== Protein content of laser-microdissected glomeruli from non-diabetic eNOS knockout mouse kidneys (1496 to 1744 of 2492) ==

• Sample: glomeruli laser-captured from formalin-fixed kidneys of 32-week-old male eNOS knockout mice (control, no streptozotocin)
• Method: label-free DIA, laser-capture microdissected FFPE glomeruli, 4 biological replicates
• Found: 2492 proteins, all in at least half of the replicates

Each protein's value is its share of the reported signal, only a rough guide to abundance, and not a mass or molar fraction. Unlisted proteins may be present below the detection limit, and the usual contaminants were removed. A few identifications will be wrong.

1496. COP9 signalosome complex subunit 4 (Cops4)	59 ppm
1497. SUN domain-containing protein 2 (Sun2)	59 ppm
1498. Coronin-2A (Coro2a)	59 ppm
1499. Tyrosine-protein kinase CSK (Csk)	59 ppm
1500. Nucleoside diphosphate kinase 3 (Nme3)	59 ppm
1501. Glutamate carboxypeptidase 2 (Folh1)	59 ppm
1502. Focal adhesion kinase 1 (Ptk2)	59 ppm
1503. Coagulation factor IX (F9)	59 ppm
1504. Erlin-2 (Erlin2)	58 ppm
1505. ATP-binding cassette sub-family A member 9 (Abca9)	58 ppm
1506. Myeloperoxidase (Mpo)	58 ppm
1507. Cofilin-2 (Cfl2)	58 ppm
1508. Serine/threonine-protein kinase 26 (Stk26)	58 ppm
1509. Sorting nexin-6 (Snx6)	58 ppm
1510. V-type proton ATPase 116 kDa subunit a 4 (Atp6v0a4)	58 ppm
1511. Trafficking protein particle complex subunit 3 (Trappc3)	58 ppm
1512. Protein phosphatase methylesterase 1 (Ppme1)	58 ppm
1513. Heterogeneous nuclear ribonucleoprotein U-like protein 1 (Hnrnpul1)	58 ppm
1514. Ubiquilin-1 (Ubqln1)	58 ppm
1515. Dolichyl-diphosphooligosaccharide--protein glycosyltransferase subunit MAGT1 (Magt1)	58 ppm
1516. Cytoplasmic protein NCK2 (Nck2)	58 ppm
1517. LYR motif-containing protein 4 (Lyrm4)	57 ppm
1518. 26S proteasome non-ATPase regulatory subunit 13 (Psmd13)	57 ppm
1519. Golgi apparatus protein 1 (Glg1)	57 ppm
1520. 26S proteasome non-ATPase regulatory subunit 3 (Psmd3)	57 ppm
1521. KN motif and ankyrin repeat domain-containing protein 3 (Kank3)	57 ppm
1522. Poly [ADP-ribose] polymerase 1 (Parp1)	57 ppm, found in 3 of 4
1523. Band 4.1-like protein 3 (Epb41l3)	57 ppm
1524. PC4 and SFRS1-interacting protein (Psip1)	56 ppm
1525. Glycine--tRNA ligase (Gars1)	56 ppm
1526. Caveolin-1 (Cav1)	56 ppm
1527. 6-pyruvoyl tetrahydrobiopterin synthase (Pts)	56 ppm
1528. SERPINE1 mRNA-binding protein 1 (Serbp1)	56 ppm
1529. SWI/SNF complex subunit SMARCC2 (Smarcc2)	56 ppm
1530. Large ribosomal subunit protein eL43 (Rpl37a)	56 ppm
1531. Target of Myb1 membrane trafficking protein (Tom1)	56 ppm
1532. AP-1 complex subunit mu-1 (Ap1m1)	56 ppm
1533. ADP-ribosylation factor-like protein 3 (Arl3)	56 ppm
1534. Mannose-binding protein C (Mbl2)	56 ppm
1535. Eukaryotic translation initiation factor 2 subunit 3, X-linked (Eif2s3x)	56 ppm
1536. Acid ceramidase (Asah1)	56 ppm
1537. NADH dehydrogenase [ubiquinone] 1 beta subcomplex subunit 9 (Ndufb9)	56 ppm
1538. ATP-dependent (S)-NAD(P)H-hydrate dehydratase (Naxd)	56 ppm
1539. Actin nucleation-promoting factor WASL (Wasl)	56 ppm
1540. COP9 signalosome complex subunit 7a (Cops7a)	56 ppm
1541. RNA 3'-terminal phosphate cyclase (RtcA)	56 ppm
1542. U6 snRNA-associated Sm-like protein LSm6 (Lsm6)	56 ppm
1543. Nucleosome assembly protein 1-like 1 (Nap1l1)	56 ppm
1544. Kynurenine--oxoglutarate transaminase 3 (Kyat3)	56 ppm, found in 3 of 4
1545. NADH dehydrogenase [ubiquinone] iron-sulfur protein 5 (Ndufs5)	56 ppm
1546. Paralemmin-1 (Palm)	56 ppm
1547. Ubiquitin-fold modifier-conjugating enzyme 1 (Ufc1)	55 ppm
1548. Tumor protein D52 (Tpd52)	55 ppm
1549. DNA repair nuclease/redox regulator APEX1 (Apex1)	55 ppm
1550. Carnitine O-acetyltransferase (Crat)	55 ppm
1551. Queuosine 5'-phosphate N-glycosylase/hydrolase (QNG1)	55 ppm
1552. Eukaryotic translation initiation factor 3 subunit I (Eif3i)	55 ppm
1553. Hepatoma-derived growth factor (Hdgf)	55 ppm
1554. 26S proteasome non-ATPase regulatory subunit 1 (Psmd1)	55 ppm
1555. Aminoacylase-1 (Acy1)	55 ppm
1556. Trifunctional purine biosynthetic protein adenosine-3 (Gart)	55 ppm
1557. Beta-hexosaminidase subunit beta (Hexb)	55 ppm
1558. Membrane-associated progesterone receptor component 2 (Pgrmc2)	55 ppm
1559. RNA transcription, translation and transport factor protein (RTRAF)	54 ppm
1560. Guanylate cyclase soluble subunit beta-1 (Gucy1b1)	54 ppm
1561. Glutamine--tRNA ligase (Qars1)	54 ppm
1562. Cleavage and polyadenylation specificity factor subunit 6 (Cpsf6)	54 ppm
1563. Activated RNA polymerase II transcriptional coactivator p15 (Sub1)	54 ppm
1564. Plasmalemma vesicle-associated protein (Plvap)	54 ppm
1565. Kynurenine 3-monooxygenase (Kmo)	54 ppm
1566. Clathrin interactor 1 (Clint1)	54 ppm
1567. Tetraspanin-9 (Tspan9)	54 ppm
1568. Guanine nucleotide-binding protein G(i) subunit alpha-1 (Gnai1)	54 ppm
1569. Casein kinase II subunit beta (Csnk2b)	54 ppm
1570. Afadin (Afdn)	54 ppm
1571. 1-phosphatidylinositol 4,5-bisphosphate phosphodiesterase beta-3 (Plcb3)	54 ppm
1572. Mitochondrial carnitine/acylcarnitine carrier protein (Slc25a20)	54 ppm
1573. Thiamine pyrophosphokinase 1 (Tpk1)	53 ppm
1574. Choline-phosphate cytidylyltransferase A (Pcyt1a)	53 ppm
1575. Monoglyceride lipase (Mgll)	53 ppm
1576. Epidermal growth factor receptor (Egfr)	53 ppm
1577. Calcium/calmodulin-dependent protein kinase type II subunit beta (Camk2b)	53 ppm
1578. Unconventional myosin-Ib (Myo1b)	53 ppm
1579. NADH dehydrogenase [ubiquinone] 1 beta subcomplex subunit 3 (Ndufb3)	53 ppm
1580. Phospholipase B-like 1 (Plbd1)	53 ppm
1581. S-phase kinase-associated protein 1 (Skp1)	53 ppm
1582. Dedicator of cytokinesis protein 7 (Dock7)	53 ppm
1583. Vacuolar protein sorting-associated protein 4B (Vps4b)	53 ppm
1584. Translocon-associated protein subunit delta (Ssr4)	53 ppm
1585. GrpE protein homolog 1, mitochondrial (Grpel1)	53 ppm
1586. Platelet-activating factor acetylhydrolase IB subunit alpha1 (Pafah1b3)	53 ppm
1587. Fermitin family homolog 3 (Fermt3)	52 ppm
1588. Sister chromatid cohesion protein PDS5 homolog A (Pds5a)	52 ppm
1589. Ladinin-1 (Lad1)	52 ppm
1590. Phospholipid scramblase 3 (Plscr3)	52 ppm, found in 3 of 4
1591. UDP-glucuronosyltransferase 3A2 (Ugt3a2)	52 ppm
1592. Lysophosphatidic acid phosphatase type 6 (Acp6)	52 ppm
1593. Transmembrane emp24 domain-containing protein 5 (Tmed5)	52 ppm
1594. HCLS1-binding protein 3 (Hs1bp3)	52 ppm
1595. H-2 class I histocompatibility antigen, Q10 alpha chain (H2-Q10)	52 ppm
1596. eIF5-mimic protein 2 (Bzw1)	52 ppm
1597. Quinone oxidoreductase-like protein 2 (Cryzl2)	52 ppm
1598. Reticulon-3 (Rtn3)	52 ppm
1599. C-terminal-binding protein 2 (Ctbp2)	52 ppm
1600. PDZ and LIM domain protein 1 (Pdlim1)	51 ppm
1601. Mannan-binding lectin serine protease 2 (Masp2)	51 ppm, found in 3 of 4
1602. Plexin-B2 (Plxnb2)	51 ppm
1603. Folate receptor alpha (Folr1)	51 ppm
1604. 3-hydroxyisobutyryl-CoA hydrolase, mitochondrial (Hibch)	51 ppm
1605. Kinesin light chain 1 (Klc1)	51 ppm
1606. Protein transport protein Sec23A (Sec23a)	51 ppm
1607. EH domain-containing protein 1 (Ehd1)	51 ppm
1608. NADH-ubiquinone oxidoreductase chain 5 (Mtnd5)	51 ppm
1609. Sodium/potassium-transporting ATPase subunit gamma (Fxyd2)	51 ppm
1610. Integrin alpha-7 (Itga7)	51 ppm
1611. Rap guanine nucleotide exchange factor 3 (Rapgef3)	50 ppm
1612. Ethylmalonyl-CoA decarboxylase (Echdc1)	50 ppm
1613. Translationally-controlled tumor protein (Tpt1)	50 ppm
1614. Uncharacterized protein C1orf198 homolog (Q8C3W1)	50 ppm
1615. Aspartyl/asparaginyl beta-hydroxylase (Asph)	50 ppm
1616. Coxsackievirus and adenovirus receptor homolog (Cxadr)	50 ppm
1617. N-acetylgalactosamine kinase (Galk2)	50 ppm
1618. Sorting nexin-18 (Snx18)	50 ppm
1619. Phenylalanine--tRNA ligase beta subunit (Farsb)	50 ppm
1620. U2 small nuclear ribonucleoprotein A' (Snrpa1)	50 ppm
1621. Homogentisate 1,2-dioxygenase (Hgd)	50 ppm
1622. Splicing regulator ARVCF (Arvcf)	50 ppm
1623. Glycerate kinase (Glyctk)	50 ppm
1624. Carbonic anhydrase 15 (Ca15)	50 ppm
1625. Myocardial zonula adherens protein (Myzap)	49 ppm
1626. MOB kinase activator 1B (Mob1b/Mob1a)	49 ppm
1627. Tubulin-folding cofactor B (Tbcb)	49 ppm
1628. Programmed cell death protein 6 (Pdcd6)	49 ppm
1629. Structural maintenance of chromosomes protein 1A (Smc1a)	49 ppm
1630. Tubulin alpha-3 chain (Tuba3a)	49 ppm
1631. Peptidyl-prolyl cis-trans isomerase FKBP4 (Fkbp4)	49 ppm
1632. 5'-AMP-activated protein kinase catalytic subunit alpha-1 (Prkaa1)	49 ppm
1633. Asparagine--tRNA ligase, cytoplasmic (Nars1)	49 ppm
1634. Galectin-3 (Lgals3)	49 ppm
1635. N-acylglucosamine 2-epimerase (Renbp)	49 ppm
1636. Ras-related protein Rab-8B (Rab8b)	48 ppm
1637. Drebrin (Dbn1)	48 ppm
1638. Regucalcin (Rgn)	48 ppm
1639. Prostaglandin reductase-3 (Ptgr3)	48 ppm
1640. Sodium-dependent phosphate transport protein 2A (Slc34a1)	48 ppm
1641. FERM, ARHGEF and pleckstrin domain-containing protein 1 (Farp1)	48 ppm
1642. Paraspeckle component 1 (Pspc1)	48 ppm
1643. Protein AMBP (Ambp)	48 ppm
1644. Immunoglobulin-binding protein 1 (Igbp1)	48 ppm
1645. Retinol dehydrogenase 14 (Rdh14)	48 ppm
1646. UBX domain-containing protein 1 (Ubxn1)	48 ppm
1647. Ubiquitin-conjugating enzyme E2 L3 (Ube2l3)	48 ppm
1648. Nucleosome assembly protein 1-like 4 (Nap1l4)	48 ppm
1649. Selenide, water dikinase 2 (Sephs2)	48 ppm
1650. ADP-ribosyl cyclase/cyclic ADP-ribose hydrolase 1 (Cd38)	48 ppm
1651. Alpha-2-macroglobulin receptor-associated protein (Lrpap1)	48 ppm
1652. Vesicle-associated membrane protein-associated protein A (Vapa)	48 ppm
1653. Transmembrane 9 superfamily member 2 (Tm9sf2)	47 ppm
1654. Alpha-soluble NSF attachment protein (Napa)	47 ppm
1655. Plasma protease C1 inhibitor (Serping1)	47 ppm
1656. Phenylalanine--tRNA ligase alpha subunit (Farsa)	47 ppm
1657. AH receptor-interacting protein (Aip)	47 ppm
1658. FH1/FH2 domain-containing protein 1 (Fhod1)	47 ppm
1659. Unconventional myosin-VIIb (Myo7b)	47 ppm
1660. Sodium-dependent neutral amino acid transporter B(0)AT1 (Slc6a19)	47 ppm
1661. 2-oxoadipate dehydrogenase complex component E1 (Dhtkd1)	47 ppm
1662. Proline dehydrogenase 1, mitochondrial (Prodh)	47 ppm
1663. 26S proteasome regulatory subunit 6A (Psmc3)	46 ppm
1664. Ras-interacting protein 1 (Rasip1)	46 ppm
1665. Prolyl endopeptidase (Prep)	46 ppm
1666. Cingulin-like protein 1 (Cgnl1)	46 ppm
1667. Serine hydroxymethyltransferase, cytosolic (Shmt1)	46 ppm
1668. Adenylosuccinate synthetase isozyme 2 (Adss2)	46 ppm
1669. Putative lipid scramblase CLPTM1 (Clptm1)	46 ppm, found in 3 of 4
1670. Mitochondrial carrier homolog 1 (Mtch1)	46 ppm
1671. Engulfment and cell motility protein 2 (Elmo2)	46 ppm
1672. Interleukin enhancer-binding factor 3 (Ilf3)	46 ppm
1673. Nucleolar protein 56 (Nop56)	46 ppm
1674. Phosphopantothenate--cysteine ligase (Ppcs)	46 ppm
1675. L-xylulose reductase (Dcxr)	46 ppm
1676. Ubiquitin recognition factor in ER-associated degradation protein 1 (Ufd1)	46 ppm
1677. Acetoacetyl-CoA synthetase (Aacs)	46 ppm
1678. Cytochrome c oxidase subunit 1 (Mtco1)	46 ppm
1679. Methylmalonyl-CoA mutase, mitochondrial (Mmut)	46 ppm
1680. Glutathione S-transferase LANCL1 (Lancl1)	46 ppm
1681. Apoptotic chromatin condensation inducer in the nucleus (Acin1)	46 ppm
1682. Eukaryotic peptide chain release factor GTP-binding subunit ERF3A (Gspt1)	45 ppm
1683. Calcineurin B homologous protein 1 (Chp1)	45 ppm
1684. SLIT-ROBO Rho GTPase-activating protein 1 (Srgap1)	45 ppm
1685. Thyroid receptor-interacting protein 6 (Trip6)	45 ppm
1686. Neurabin-2 (Ppp1r9b)	45 ppm
1687. Actin-like protein 6A (Actl6a)	45 ppm
1688. Endophilin-B1 (Sh3glb1)	45 ppm
1689. Acetyl-coenzyme A thioesterase (Acot12)	45 ppm
1690. Peptidyl-prolyl cis-trans isomerase FKBP3 (Fkbp3)	45 ppm
1691. Acyl-coenzyme A thioesterase 2, mitochondrial (Acot2)	45 ppm
1692. Mannose-1-phosphate guanylyltransferase catalytic subunit beta (Gmppb)	45 ppm
1693. Scaffold attachment factor B1 (Safb)	45 ppm
1694. Casein kinase I isoform alpha (Csnk1a1)	45 ppm
1695. Protein SEC13 homolog (Sec13)	45 ppm
1696. Beta-1-syntrophin (Sntb1)	45 ppm
1697. Abl interactor 1 (Abi1)	45 ppm
1698. NADH-ubiquinone oxidoreductase chain 4 (Mtnd4)	45 ppm
1699. Spectrin beta chain, erythrocytic (Sptb)	45 ppm
1700. Chromobox protein homolog 3 (Cbx3)	45 ppm
1701. Protein S100-A16 (S100a16)	45 ppm
1702. Histamine N-methyltransferase (Hnmt)	45 ppm
1703. Plakophilin-3 (Pkp3)	45 ppm
1704. BolA-like protein 1 (Bola1)	44 ppm
1705. ADP-sugar pyrophosphatase (Nudt5)	44 ppm
1706. Mitochondrial adenyl nucleotide antiporter SLC25A24 (Slc25a24)	44 ppm
1707. Hepatocyte growth factor-regulated tyrosine kinase substrate (Hgs)	44 ppm
1708. SUMO-activating enzyme subunit 1 (Sae1)	44 ppm
1709. F-box only protein 6 (Fbxo6)	44 ppm
1710. Extended synaptotagmin-2 (Esyt2)	44 ppm
1711. Regulator of chromosome condensation (Rcc1)	44 ppm
1712. FACT complex subunit SSRP1 (Ssrp1)	44 ppm
1713. Glycogen synthase kinase-3 beta (Gsk3b)	44 ppm
1714. Talin-2 (Tln2)	44 ppm
1715. Large ribosomal subunit protein eL37 (Rpl37)	44 ppm
1716. Phosphatidylinositol transfer protein alpha isoform (Pitpna)	44 ppm
1717. Protein flightless-1 homolog (Flii)	43 ppm
1718. OCIA domain-containing protein 1 (Ociad1)	43 ppm
1719. Epsin-2 (Epn2)	43 ppm
1720. Charged multivesicular body protein 3 (Chmp3)	43 ppm, found in 3 of 4
1721. Complement C5 (C5)	43 ppm
1722. Profilin-2 (Pfn2)	43 ppm
1723. Cullin-5 (Cul5)	43 ppm
1724. Gephyrin (Gphn)	43 ppm
1725. Acetyl-coenzyme A synthetase, cytoplasmic (Acss2)	43 ppm
1726. Aldehyde dehydrogenase 1A1 (Aldh1a1)	43 ppm
1727. ATP-binding cassette sub-family E member 1 (Abce1)	43 ppm
1728. Endoplasmic reticulum metallopeptidase 1 (Ermp1)	42 ppm
1729. Protein SGT1 homolog (Sugt1)	42 ppm
1730. Mitochondrial Rho GTPase 1 (Rhot1)	42 ppm
1731. Elongation factor-like GTPase 1 (Efl1)	42 ppm
1732. Hydroxymethylglutaryl-CoA synthase, mitochondrial (Hmgcs2)	42 ppm
1733. BOS complex subunit NOMO1 (Nomo1)	42 ppm
1734. 3-ketoacyl-CoA thiolase A, peroxisomal (Acaa1a)	42 ppm, found in 3 of 4
1735. Peroxidasin homolog (Pxdn)	42 ppm
1736. Ubiquitin carboxyl-terminal hydrolase 4 (Usp4)	42 ppm
1737. Tetratricopeptide repeat protein 38 (Ttc38)	42 ppm
1738. Pyridoxal-dependent decarboxylase domain-containing protein 1 (Pdxdc1)	42 ppm
1739. Striatin-3 (Strn3)	42 ppm
1740. Dipeptidyl peptidase 2 (Dpp7)	42 ppm
1741. Tripeptidyl-peptidase 1 (Tpp1)	42 ppm
1742. Nicastrin (Ncstn)	42 ppm
1743. Pyrroline-5-carboxylate reductase 3 (Pycr3)	42 ppm
1744. Cyclic GMP-AMP phosphodiesterase SMPDL3A (Smpdl3a)	42 ppm